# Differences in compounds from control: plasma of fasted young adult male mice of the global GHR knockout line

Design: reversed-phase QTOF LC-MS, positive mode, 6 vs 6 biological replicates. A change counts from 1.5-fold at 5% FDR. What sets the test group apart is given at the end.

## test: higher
{"Compound": "CAR 12:0", "Fold": "4x", "Same direction in": "6/6"}
{"Compound": "3-Hydroxybenzaldehyde", "Fold": "2x", "Same direction in": "6/6"}
{"Compound": "1-Methylnicotinamide", "Fold": "1.8x", "Same direction in": "6/6"}
{"Compound": "N-Acetylphenylalanine", "Fold": "1.7x", "Same direction in": "6/6"}
{"Compound": "N-Acetyltryptophan", "Fold": "1.7x", "Same direction in": "6/6"}

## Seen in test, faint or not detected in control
{"Name": "2-Hydroxyquinoline", "Replicates detected": "6/6"}

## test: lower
{"Compound": "Epinephrine", "Fold": "2.7x", "Same direction in": "6/6"}
{"Compound": "Glucose", "Fold": "2.6x", "Same direction in": "6/6"}
{"Compound": "Valine", "Fold": "2.1x", "Same direction in": "6/6"}
{"Compound": "Creatine", "Fold": "1.7x", "Same direction in": "6/6"}
{"Compound": "Sarcosine", "Fold": "1.6x", "Same direction in": "6/6"}
{"Compound": "Pyridoxal", "Fold": "1.5x", "Same direction in": "6/6"}

The two groups: GHR knockout vs wild type. Male mice lacking the growth hormone receptor in all tissues were compared with wild-type controls of the same line. Plasma was collected from young adults after a 4-hour fast. Loss of growth hormone signalling greatly lowers IGF-1, and these mice are small, insulin-sensitive and long-lived.

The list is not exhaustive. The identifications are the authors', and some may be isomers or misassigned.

Glucose is lower in knockouts, in keeping with their known improved glucose handling, and epinephrine, valine and creatine are also lower. Lauroylcarnitine (CAR 12:0) is higher, and 2-hydroxyquinoline was detected only in knockouts.